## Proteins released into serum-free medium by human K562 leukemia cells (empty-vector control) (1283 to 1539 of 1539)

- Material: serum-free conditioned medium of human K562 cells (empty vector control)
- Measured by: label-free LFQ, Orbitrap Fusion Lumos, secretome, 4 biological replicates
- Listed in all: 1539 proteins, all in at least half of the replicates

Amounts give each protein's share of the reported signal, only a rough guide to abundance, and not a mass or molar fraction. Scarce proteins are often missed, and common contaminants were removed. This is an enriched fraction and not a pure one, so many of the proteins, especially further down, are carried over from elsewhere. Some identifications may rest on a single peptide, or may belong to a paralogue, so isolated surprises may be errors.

gene name,name,abundance (ppm),detected in,annotated in
DYNC1I2,Cytoplasmic dynein 1 intermediate chain 2,34,2/4,cytoplasm and cytoskeleton
BRCC3,Lys-63-specific deubiquitinase BRCC36,34,3/4,nucleus and cytoplasm
CUL3,Cullin-3,34,4/4,nucleus and Golgi
ADAM19,Disintegrin and metalloproteinase domain-containing protein 19,34,4/4,membrane
SMU1,WD40 repeat-containing protein SMU1,34,4/4,cytoplasm and nucleus
KPNA2,Importin subunit alpha-1,34,4/4,cytoplasm and nucleus
SURF6,Surfeit locus protein 6,34,3/4,nucleus and nucleoplasm
EEA1,Early endosome antigen 1,33,4/4,cytoplasm and early endosome membrane
LYPLA2,Acyl-protein thioesterase 2,33,2/4,cytoplasm
PYGB,"Glycogen phosphorylase, brain form",33,4/4,
EIF1AD,Probable RNA-binding protein EIF1AD,33,2/4,nucleus
VARS1,Valine--tRNA ligase,33,4/4,
POLR3A,DNA-directed RNA polymerase III subunit RPC1,33,4/4,nucleus and cytoplasm
WDR44,WD repeat-containing protein 44,33,3/4,cytoplasm and cytosol
SUPT6H,Transcription elongation factor SPT6,33,3/4,nucleus
PITPNA,Phosphatidylinositol transfer protein alpha isoform,33,3/4,cytoplasm and nucleus
HNRNPUL1,Heterogeneous nuclear ribonucleoprotein U-like protein 1,33,4/4,nucleus
CLN5,Bis(monoacylglycero)phosphate synthase CLN5,33,3/4,lysosome and membrane
EIF2B4,Translation initiation factor eIF2B subunit delta,33,3/4,cytoplasm and cytosol
GPHN,Gephyrin,33,4/4,postsynaptic cell membrane and cell membrane
ICOSLG,ICOS ligand,33,2/4,cell membrane
PTER,N-acetyltaurine hydrolase,33,4/4,cytoplasm and cytosol
SNCA,Alpha-synuclein,32,4/4,cytoplasm and membrane
CHD4,Chromodomain-helicase-DNA-binding protein 4,32,4/4,nucleus and cytoplasm
XPNPEP1,Xaa-Pro aminopeptidase 1,32,4/4,cytoplasm and cytosol
ARMT1,Damage-control phosphatase ARMT1,32,4/4,
ZC3H15,Zinc finger CCCH domain-containing protein 15,32,4/4,cytoplasm and nucleus
NDUFV2,"NADH dehydrogenase [ubiquinone] flavoprotein 2, mitochondrial",32,4/4,mitochondrion
METRNL,Meteorin-like protein,32,4/4,secreted
MAK16,Protein MAK16 homolog,32,4/4,nucleus and nucleolus
NARS,,32,2/4,
CWC15,Spliceosome-associated protein CWC15 homolog,32,3/4,nucleus
OXSM,"3-oxoacyl-[acyl-carrier-protein] synthase, mitochondrial",32,4/4,mitochondrion
KPNA3/KPNA4,Importin subunit alpha-4,32,4/4,cytoplasm and nucleus
FNTA,Protein farnesyltransferase/geranylgeranyltransferase type-1 subunit alpha,32,3/4,
COL6A5,Collagen alpha-5(VI) chain,32,4/4,secreted and extracellular space
ERO1A,ERO1-like protein alpha,32,4/4,endoplasmic reticulum and Golgi
HLA-C,"HLA class I histocompatibility antigen, C alpha chain",32,3/4,cell membrane and endoplasmic reticulum
RAB2A/RAB2B,Ras-related protein Rab-2A,31,4/4,endoplasmic reticulum and melanosome
SLC7A5,Large neutral amino acids transporter small subunit 1,31,2/4,apical cell membrane and cell membrane
HNRNPA0,Heterogeneous nuclear ribonucleoprotein A0,31,2/4,nucleus
ATXN2L,Ataxin-2-like protein,31,3/4,membrane and cytoplasm
PRPSAP1,Phosphoribosyl pyrophosphate synthase-associated protein 1,31,4/4,
PAK1,Serine/threonine-protein kinase PAK 1,31,4/4,cytoplasm and cell junction
SLK,STE20-like serine/threonine-protein kinase,31,3/4,cytoplasm
DCTN1,Dynactin subunit 1,31,4/4,cytoplasm and cytoskeleton
RAD21,Double-strand-break repair protein rad21 homolog,31,4/4,nucleus and chromosome
ARIH2,E3 ubiquitin-protein ligase ARIH2,31,3/4,nucleus and cytoplasm
TKFC,Triokinase/FMN cyclase,31,4/4,
SART1,U4/U6.U5 tri-snRNP-associated protein 1,31,4/4,nucleus
MVD,Diphosphomevalonate decarboxylase,31,2/4,cytoplasm
PDCD4,Programmed cell death protein 4,31,4/4,nucleus and cytoplasm
NIT2,Omega-amidase NIT2,31,4/4,cytoplasm
BROX,BRO1 domain-containing protein BROX,31,2/4,nucleus
LYAR,Cell growth-regulating nucleolar protein,31,4/4,nucleus and nucleolus
FGFR1,Fibroblast growth factor receptor 1,31,3/4,cell membrane and nucleus
DLAT,"Dihydrolipoyllysine-residue acetyltransferase component of pyruvate dehydrogenase complex, mitochondrial",30,3/4,mitochondrion
FARSA,Phenylalanine--tRNA ligase alpha subunit,30,3/4,cytoplasm
MCM7,DNA replication licensing factor MCM7,30,4/4,nucleus and chromosome
RPL9,Large ribosomal subunit protein uL6,30,3/4,cytoplasm
MTA2,Metastasis-associated protein MTA2,30,3/4,nucleus
ALAD,Delta-aminolevulinic acid dehydratase,30,2/4,cytoplasm and cytosol
PPP4R3A,Serine/threonine-protein phosphatase 4 regulatory subunit 3A,30,2/4,cytoplasm and cytoskeleton
AIP,AH receptor-interacting protein,30,4/4,cytoplasm
CHERP,Calcium homeostasis endoplasmic reticulum protein,30,4/4,cytoplasm and perinuclear region
EBNA1BP2,Probable rRNA-processing protein EBP2,30,4/4,nucleus and nucleolus
DDRGK1,DDRGK domain-containing protein 1,30,3/4,endoplasmic reticulum
DNM1L,Dynamin-1-like protein,30,4/4,cytoplasm and cytosol
HACD3,Very-long-chain (3R)-3-hydroxyacyl-CoA dehydratase 3,30,3/4,endoplasmic reticulum
ATP1A1/ATP1A3/ATP1A2/…,Sodium/potassium-transporting ATPase subunit alpha-1,29,3/4,cell membrane and basolateral cell membrane
ATP6V1H,V-type proton ATPase subunit H,29,4/4,cytoplasmic vesicle and clathrin-coated vesicle membrane
ETFB,Electron transfer flavoprotein subunit beta,29,3/4,mitochondrion
PRNP,Major prion protein,29,3/4,cell membrane and Golgi
ATF6B,Cyclic AMP-dependent transcription factor ATF-6 beta,29,4/4,endoplasmic reticulum and nucleus
ARRB1,Beta-arrestin-1,29,4/4,cytoplasm and nucleus
ANXA4,Annexin A4,29,4/4,zymogen granule membrane
SPAG9,C-Jun-amino-terminal kinase-interacting protein 4,29,4/4,cytoplasm and perinuclear region
ARHGAP1,Rho GTPase-activating protein 1,29,3/4,cytoplasm
MKI67,Proliferation marker protein Ki-67,29,3/4,chromosome and nucleus
SEC23A,Protein transport protein Sec23A,29,4/4,cytoplasmic vesicle and copii-coated vesicle membrane
BID,BH3-interacting domain death agonist,29,3/4,cytoplasm and mitochondrion
DYNC1H1,Cytoplasmic dynein 1 heavy chain 1,29,4/4,cytoplasm and cytoskeleton
CSNK2B,Casein kinase II subunit beta,29,2/4,nucleus
PAPOLA/PAPOLB,Poly(A) polymerase alpha,29,4/4,cytoplasm and nucleus
UBR4,E3 ubiquitin-protein ligase UBR4,29,4/4,cytoplasm and cytoskeleton
TRA2A,Transformer-2 protein homolog alpha,28,4/4,nucleus
MLEC,Malectin,28,3/4,endoplasmic reticulum
MYO18A,Unconventional myosin-XVIIIa,28,4/4,Golgi and cytoplasm
RAB5C,Ras-related protein Rab-5C,28,3/4,cell membrane and early endosome membrane
AKR7A2/AKR7L/AKR7A3,Aflatoxin B1 aldehyde reductase member 2,28,4/4,mitochondrion and Golgi
BZW1,eIF5-mimic protein 2,28,3/4,
PTPRF/PTPRD,Receptor-type tyrosine-protein phosphatase F,28,4/4,membrane
COPS7A,COP9 signalosome complex subunit 7a,28,2/4,cytoplasm and nucleus
THOC2,THO complex subunit 2,28,4/4,nucleus and cytoplasm
CHST14,Carbohydrate sulfotransferase 14,28,4/4,Golgi
UBQLN1/UBQLN2,Ubiquilin-1,28,4/4,cytoplasm and nucleus
AKAP8L,A-kinase anchor protein 8-like,28,4/4,nucleus and pml body
LEO1,RNA polymerase-associated protein LEO1,28,3/4,nucleus
FAHD2A/FAHD2B,"Oxaloacetate tautomerase FAHD2A, mitochondrial",28,4/4,mitochondrion
CA13,Carbonic anhydrase 13,27,4/4,
PSMG3,Proteasome assembly chaperone 3,27,4/4,
NOC2L,Nucleolar complex protein 2 homolog,27,4/4,nucleus and nucleoplasm
HINT2,Adenosine 5'-monophosphoramidase HINT2,27,4/4,mitochondrion
PRPF40A,Pre-mRNA-processing factor 40 homolog A,27,3/4,nucleus
AMPD2,AMP deaminase 2,27,4/4,
GALNT12,Polypeptide N-acetylgalactosaminyltransferase 12,27,4/4,Golgi
PI16,Peptidase inhibitor 16,27,4/4,secreted
DDAH2,Putative hydrolase DDAH2,27,4/4,cytoplasm and mitochondrion
TTC1,Tetratricopeptide repeat protein 1,26,3/4,
QNG1,Queuosine 5'-phosphate N-glycosylase/hydrolase,26,3/4,
LGALS7,Galectin-7,26,3/4,cytoplasm and nucleus
RPN2,Dolichyl-diphosphooligosaccharide--protein glycosyltransferase subunit 2,26,4/4,endoplasmic reticulum
PYCR1,"Pyrroline-5-carboxylate reductase 1, mitochondrial",26,4/4,mitochondrion
ARIH1,E3 ubiquitin-protein ligase ARIH1,26,3/4,cytoplasm and nucleus
CLINT1,Clathrin interactor 1,26,3/4,cytoplasm and perinuclear region
UBFD1,Ubiquitin domain-containing protein UBFD1,25,3/4,
GTF2I,General transcription factor II-I,25,3/4,cytoplasm and nucleus
NCBP1,Nuclear cap-binding protein subunit 1,25,4/4,nucleus and cytoplasm
PPBP,Platelet basic protein,25,2/4,secreted
ACBD3,Golgi resident protein GCP60,25,2/4,Golgi and mitochondrion
LZTFL1,Leucine zipper transcription factor-like protein 1,25,4/4,cytoplasm
GSDMA,Gasdermin-A,25,3/4,cytoplasm and perinuclear region
CTPS1,CTP synthase 1,24,4/4,cytoplasm and cytosol
SYMPK,Symplekin,24,4/4,cytoplasm and cytoskeleton
PTK7,Inactive tyrosine-protein kinase 7,24,4/4,membrane and cell junction
INPP1,Inositol polyphosphate 1-phosphatase,24,3/4,
PPP2R5D/PPP2R5C,Serine/threonine-protein phosphatase 2A 56 kDa regulatory subunit delta isoform,24,4/4,cytoplasm and nucleus
GUK1,Guanylate kinase,24,4/4,photoreceptor inner segment and cytoplasm
AFDN,Afadin,24,4/4,cell junction and adherens junction
DNM2/DNM1,Dynamin-2,24,3/4,cytoplasm and cytoskeleton
SEC31A,Protein transport protein Sec31A,24,2/4,cytoplasm and cytoplasmic vesicle
LAMB1,Laminin subunit beta-1,23,4/4,secreted and extracellular space
STK26,Serine/threonine-protein kinase 26,23,3/4,cytoplasm and Golgi
SNX5,Sorting nexin-5,23,4/4,endosome and early endosome
ASRGL1,Isoaspartyl peptidase/L-asparaginase,23,4/4,cytoplasm
BAG6,Large proline-rich protein BAG6,23,4/4,cytoplasm and cytosol
YKT6,Synaptobrevin homolog YKT6,23,4/4,cytoplasm and cytosol
SMARCA4,SWI/SNF-related matrix-associated actin-dependent regulator of chromatin subfamily A member 4,23,3/4,nucleus
PTPRG,Receptor-type tyrosine-protein phosphatase gamma,23,4/4,membrane
CLU,Clusterin,23,3/4,secreted and cytoplasm
ADD1,Alpha-adducin,23,3/4,cytoplasm and cytoskeleton
AK1,Adenylate kinase isoenzyme 1,23,2/4,cytoplasm
CUTC,Copper homeostasis protein cutC homolog,23,2/4,cytoplasm and nucleus
GTF2F1,General transcription factor IIF subunit 1,22,3/4,nucleus
PAF1,RNA polymerase II-associated factor 1 homolog,22,3/4,nucleus
WASHC2C/WASHC2A,WASH complex subunit 2C,22,4/4,early endosome membrane and cell membrane
MAN2B1,Lysosomal alpha-mannosidase,22,4/4,lysosome
CLIP1,CAP-Gly domain-containing linker protein 1,22,3/4,cytoplasm and cytoskeleton
THOC1,THO complex subunit 1,22,2/4,nucleus and nucleoplasm
POR,NADPH--cytochrome P450 reductase,21,3/4,endoplasmic reticulum
LIN7C/LIN7B/LIN7A,Protein lin-7 homolog C,21,2/4,cell membrane and basolateral cell membrane
NT5C,"5'(3')-deoxyribonucleotidase, cytosolic type",21,2/4,cytoplasm
OAT,"Ornithine aminotransferase, mitochondrial",21,3/4,mitochondrion
DCUN1D1,DCN1-like protein 1,21,4/4,nucleus and cytoplasm
MYCBP,c-Myc-binding protein,21,2/4,cytoplasm and nucleus
UTP14A,U3 small nucleolar RNA-associated protein 14 homolog A,21,2/4,nucleus and nucleolus
BMS1,Ribosome biogenesis protein BMS1 homolog,21,3/4,nucleus and nucleolus
CPD,Carboxypeptidase D,21,4/4,cell membrane
MAPRE3,Microtubule-associated protein RP/EB family member 3,21,3/4,cytoplasm and cytoskeleton
RMDN3,Regulator of microtubule dynamics protein 3,21,2/4,mitochondrion and cytoplasm
PPP1R12A,Protein phosphatase 1 regulatory subunit 12A,21,3/4,cytoplasm and cytoskeleton
GRPEL1,"GrpE protein homolog 1, mitochondrial",21,2/4,mitochondrion
SMNDC1,Survival of motor neuron-related-splicing factor 30,20,4/4,nucleus and cajal body
MRE11,Double-strand break repair protein MRE11,20,4/4,nucleus and chromosome
ATP5F1D,"ATP synthase F(1) complex subunit delta, mitochondrial",20,2/4,mitochondrion
CDKN2AIP,CDKN2A-interacting protein,20,3/4,nucleus and nucleoplasm
ATP6V1C1,V-type proton ATPase subunit C 1,20,3/4,cytoplasmic vesicle and secretory vesicle
ARSA,Arylsulfatase A,20,4/4,endoplasmic reticulum and lysosome
DPP9,Dipeptidyl peptidase 9,19,4/4,cytoplasm and cytosol
TOMM70,Mitochondrial import receptor subunit TOM70,19,3/4,mitochondrion
VIRMA,Protein virilizer homolog,19,4/4,nucleus and nucleoplasm
RPL10,Large ribosomal subunit protein uL16,19,3/4,cytoplasm
SRSF11,Serine/arginine-rich splicing factor 11,19,4/4,nucleus
PMPCB,Mitochondrial-processing peptidase subunit beta,19,4/4,mitochondrion
PUS7,Pseudouridylate synthase 7 homolog,19,3/4,nucleus
TRIP10,Cdc42-interacting protein 4,18,3/4,cytoplasm and cytoskeleton
CTSF,Cathepsin F,18,3/4,lysosome
DPF2,Zinc finger protein ubi-d4,18,3/4,nucleus and cytoplasm
PRKDC,DNA-dependent protein kinase catalytic subunit,18,4/4,nucleus and nucleolus
PUS1,Pseudouridylate synthase 1 homolog,18,4/4,mitochondrion and nucleus
NUDT1,Oxidized purine nucleoside triphosphate hydrolase,18,2/4,cytoplasm and cytosol
POLR1C,DNA-directed RNA polymerases I and III subunit RPAC1,18,3/4,nucleus and nucleolus
STAT5B/STAT5A,Signal transducer and activator of transcription 5B,17,3/4,cytoplasm and nucleus
DCXR,L-xylulose reductase,17,3/4,membrane
SDHA,"Succinate dehydrogenase [ubiquinone] flavoprotein subunit, mitochondrial",17,2/4,mitochondrion
CCN1,CCN family member 1,17,2/4,secreted
ETFA,"Electron transfer flavoprotein subunit alpha, mitochondrial",17,4/4,mitochondrion
ZNF638,Zinc finger protein 638,17,3/4,nucleus
CPNE1,Copine-1,17,3/4,nucleus and cytoplasm
IGF2BP1,Insulin-like growth factor 2 mRNA-binding protein 1,17,2/4,nucleus and cytoplasm
POMGNT1,"Protein O-linked-mannose beta-1,2-N-acetylglucosaminyltransferase 1",17,3/4,Golgi
TRMT112,Multifunctional methyltransferase subunit TRM112-like protein,17,2/4,nucleus and nucleoplasm
SEMA4B,Semaphorin-4B,16,2/4,membrane
ADD2,Beta-adducin,16,2/4,cytoplasm and cytoskeleton
B3GNT2,"N-acetyllactosaminide beta-1,3-N-acetylglucosaminyltransferase 2",16,2/4,Golgi
PPP4C,Serine/threonine-protein phosphatase 4 catalytic subunit,16,2/4,cytoplasm and nucleus
OPLAH,5-oxoprolinase,16,3/4,cytoplasm and cytosol
RBBP5,Retinoblastoma-binding protein 5,16,2/4,nucleus
LUC7L3,Luc7-like protein 3,15,2/4,nucleus
GAA,Lysosomal alpha-glucosidase,15,3/4,lysosome
CDK6,Cyclin-dependent kinase 6,15,3/4,cytoplasm and nucleus
UBXN1,UBX domain-containing protein 1,15,2/4,cytoplasm
C11orf68,UPF0696 protein C11orf68,15,2/4,
EXOSC5,Exosome complex component RRP46,15,2/4,nucleus and nucleolus
ICAM2,Intercellular adhesion molecule 2,14,2/4,membrane and cell projection
NDUFA8,NADH dehydrogenase [ubiquinone] 1 alpha subcomplex subunit 8,14,2/4,mitochondrion
C4B/C4A,Complement C4-B,14,4/4,secreted and synapse
THOC6,THO complex subunit 6,14,2/4,nucleus
NUDCD1,NudC domain-containing protein 1,14,2/4,cytoplasm and nucleus
PLCB3,"1-phosphatidylinositol 4,5-bisphosphate phosphodiesterase beta-3",14,3/4,cytoplasm and membrane
GON7,EKC/KEOPS complex subunit GON7,14,2/4,nucleus
PURB,Transcriptional regulator protein Pur-beta,14,2/4,nucleus
ROCK2,Rho-associated protein kinase 2,13,2/4,cytoplasm and cell membrane
NOP14,Nucleolar protein 14,13,2/4,nucleus and nucleolus
MOV10,Helicase MOV-10,13,2/4,cytoplasm and p-body
ECPAS,Proteasome adapter and scaffold protein ECM29,13,2/4,endoplasmic reticulum and endosome
SMARCE1,SWI/SNF-related matrix-associated actin-dependent regulator of chromatin subfamily E member 1,13,2/4,nucleus
NIBAN1,Protein Niban 1,12,2/4,cytoplasm and membrane
SSU72,RNA polymerase II subunit A C-terminal domain phosphatase SSU72,12,2/4,nucleus and cytoplasm
GFER,FAD-linked sulfhydryl oxidase ALR,12,2/4,mitochondrion and cytoplasm
NR2C2AP,Nuclear receptor 2C2-associated protein,12,3/4,nucleus
CSNK2A1/CSNK2A3,Casein kinase II subunit alpha,12,2/4,nucleus
SCLY,Selenocysteine lyase,12,2/4,cytoplasm and cytosol
ARG1,Arginase-1,12,2/4,cytoplasm and cytoplasmic granule
TARDBP,TAR DNA-binding protein 43,12,2/4,
SERPINE1,Plasminogen activator inhibitor 1,11,3/4,secreted
COPG2,Coatomer subunit gamma-2,11,2/4,cytoplasm and cytosol
RPL27A,Large ribosomal subunit protein uL15,11,2/4,cytoplasm
ELP2,Elongator complex protein 2,11,2/4,cytoplasm and nucleus
PAPPA,Pappalysin-1,11,2/4,secreted
SUGT1,Protein SGT1 homolog,11,2/4,cytoplasm and nucleus
RPAP3,RNA polymerase II-associated protein 3,10,2/4,
PSMF1,Proteasome inhibitor PI31 subunit,10,2/4,cytoplasm and endoplasmic reticulum
STAM,Signal transducing adapter molecule 1,10,2/4,cytoplasm and early endosome membrane
RPUSD2,Pseudouridylate synthase RPUSD2,9.7,2/4,
FAHD1,"Oxaloacetate tautomerase FAHD1, mitochondrial",9.6,2/4,mitochondrion and cytoplasm
RCN2,Reticulocalbin-2,9.5,2/4,endoplasmic reticulum
PKLR,Pyruvate kinase PKLR,9.3,2/4,
DBN1,Drebrin,9.2,2/4,cytoplasm and cell projection
TOR1AIP1,Torsin-1A-interacting protein 1,9,2/4,nucleus
GNB2,Guanine nucleotide-binding protein G(I)/G(S)/G(T) subunit beta-2,8.6,2/4,cytoplasm and perinuclear region
EIF2B3,Translation initiation factor eIF2B subunit gamma,8.6,2/4,cytoplasm and cytosol
NDUFS6,"NADH dehydrogenase [ubiquinone] iron-sulfur protein 6, mitochondrial",8.2,2/4,mitochondrion
PLXNA1,Plexin-A1,8.2,2/4,cell membrane
CARM1,Histone-arginine methyltransferase CARM1,8.1,2/4,nucleus and cytoplasm
PLEC,Plectin,7.7,2/4,cytoplasm and cytoskeleton
POLR2E,"DNA-directed RNA polymerases I, II, and III subunit RPABC1",7.5,2/4,nucleus and nucleolus
RTF1,RNA polymerase-associated protein RTF1 homolog,7.5,2/4,nucleus and nucleoplasm
NEDD4L,E3 ubiquitin-protein ligase NEDD4-like,7.4,2/4,cytoplasm and Golgi
USP10,Ubiquitin carboxyl-terminal hydrolase 10,7.4,2/4,cytoplasm and nucleus
COLEC11,Collectin-11,7.2,2/4,secreted
PUDP,Pseudouridine-5'-phosphatase,7.1,2/4,
RAB4A/RAB4B,Ras-related protein Rab-4A,6.9,2/4,membrane and cytoplasm
NFYB,Nuclear transcription factor Y subunit beta,6.3,2/4,nucleus
RTCA,RNA 3'-terminal phosphate cyclase,5.8,2/4,nucleus and nucleoplasm
LAMA5,Laminin subunit alpha-5,4.5,3/4,secreted and extracellular space
HNRNPH3,Heterogeneous nuclear ribonucleoprotein H3,3.9,2/4,nucleus